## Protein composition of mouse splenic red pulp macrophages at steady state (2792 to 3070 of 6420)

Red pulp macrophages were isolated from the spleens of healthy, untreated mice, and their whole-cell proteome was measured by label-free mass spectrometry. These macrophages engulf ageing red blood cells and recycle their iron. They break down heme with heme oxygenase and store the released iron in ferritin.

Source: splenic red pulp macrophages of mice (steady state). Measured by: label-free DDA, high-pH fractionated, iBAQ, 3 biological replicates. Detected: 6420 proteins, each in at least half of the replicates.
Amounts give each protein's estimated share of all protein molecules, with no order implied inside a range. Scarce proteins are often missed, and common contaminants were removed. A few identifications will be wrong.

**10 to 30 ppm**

  Abcd3
  Acad10
  Acyp2
  Adck1
  Add1
  Adi1
  Akr1e2
  Akt1
  Alg8
  Amacr
  Ano10
  Atg7
  Atp11c
  Aup1
  Bag5
  Bles03
  Bpgm
  Cald1
  Ccar1
  Cd2bp2
  Cd79a
  Cdc40
  Cebpb
  Chchd4
  Cherp
  Clasp2
  Clybl
  Cnot1
  Coa3
  Coch
  Copg2
  Coq6
  Crocc
  Dap3
  Dck
  Dctn4
  Dctn5
  Dffa
  Dipk2a
  Dlg1
  Dmap1
  Dock10
  Dock11
  Drg2
  Dut
  Eed
  Eef1e1
  Efr3a
  Elovl1
  Ergic2
  Ergic3
  Esyt2
  Exoc2
  Exoc7
  Fbxo22
  Fbxo6
  Fdx1
  Fes
  Fhl1
  Fip1l1
  Galm
  Ggh
  Gosr1
  Gripap1
  Gtf2f1
  Gtf2i
  Gtpbp1
  Hgs
  Hikeshi
  Hmgn1
  Ighd
  Ik
  Impdh1
  Ipo9
  Itgal
  Itsn2
  Jpt1
  Kif2a
  Lgals8
  Lnpk
  Lrmda
  Mad1l1
  Map7d1
  Mark2
  Mcm2
  Mcm4
  Mcm6
  Mcm7
  Mfap1
  Mindy1
  Mob2
  Mrpl1
  Mrpl14
  Mrpl19
  Mrpl2
  Mrpl39
  Mrps16
  Mrps22
  Mrps7
  Msto1
  Mtrex
  Myo9a
  Nae1
  Nagpa
  Naxe
  Ncf1
  Ncf4
  Necap2
  Ngly1
  Nosip
  Nr3c1
  Nrdc
  Nt5e
  Nudt16l1
  Ogt
  Ig lambda-1 chain C region (P01843)
  MLV-related proviral Env polyprotein (P10404)
  P2ry12
  Pald1
  Pcyt1a
  Pde12
  Pdk1
  Pds5a
  Pds5b
  Pex5
  Pira2
  Plscr3
  Ppp1r21
  Ppp3r1
  Ppp6r3
  Psmg1
  Psmg3
  Psph
  Ptpn11
  Ptpn9
  Pus1
  Pxn
  Pyroxd2
  Rab24
  Rab7b
  Rabep2
  Rcn3
  Rgs3
  Rmc1
  Rmdn3
  Rnaseh2c
  Rnasel
  Rock2
  Rpa1
  Rwdd1
  Rwdd4
  Sdhaf2
  Serpinh1
  Shmt1
  Sirt7
  Slc33a1
  Slc43a2
  Slirp
  Slk
  Smc5
  Spi1
  Spp1
  Stag1
  Stat6
  Stk3
  Strip1
  Stx16
  Surf6
  Syap1
  Syne2
  Tbc1d17
  Tbl2
  Tdrkh
  Tgfbi
  Thbs4
  Thoc2
  Thoc5
  Timm10
  Tpcn2
  Tpmt
  Trappc11
  Treml1
  Trip12
  Tubb6
  Uba3
  Ubl7
  Ugt1a7
  Usp39
  Usp9x
  Utp11
  Vkorc1l1
  Vps37b
  Vps72
  Vwa5b1
  Ythdc1
  Znf22
  Znf512
  Zpr1

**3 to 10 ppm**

  Acat2
  Agpat1
  Alg11
  Anapc5
  Ap3s2
  Aspa
  Atpaf1
  Atxn10
  Borcs6
  Cbl
  Ccm2
  Cdk2ap1/Cdk2ap2
  Cdk5
  Cdkn1b
  Chmp3
  Clec12a
  Clip1
  Colec12
  Cp
  Crnkl1
  Cul5
  Cuta
  Dapp1
  Eif4g3
  Etv6
  F13a1
  Fundc2
  Gbe1
  Gcdh
  Gfer
  Gmds
  Golt1b
  Gtf2b
  Gtpbp8
  Ikbkb
  Ly9
  Mcee
  Mfsd10
  Mknk1
  Mrm3
  Mrpl32
  Mrpl43
  Mrps24
  Mrps30
  Mup18/Mup6/Mup17/…
  Ndc1
  Neu1
  Nt5c2
  Nup153
  Oard1
  Parp14
  Pex19
  Pin1
  Ppm1h
  Prpf31
  Qpctl
  Rasa4
  Rilp
  Rpl7l1
  Rrs1
  Scamp1
  Sike1
  Slc15a3
  Srgap2
  Srrm2
  Stard3
  Tamm41
  Tbc1d9b
  Tfeb
  Timm23
  Tpk1
  Trappc2l
  Trim12c
  Tspan9
  Use1
  Washc4
  Wdr91
  Xdh
  Xrcc6
  Yme1l1
  Zeb2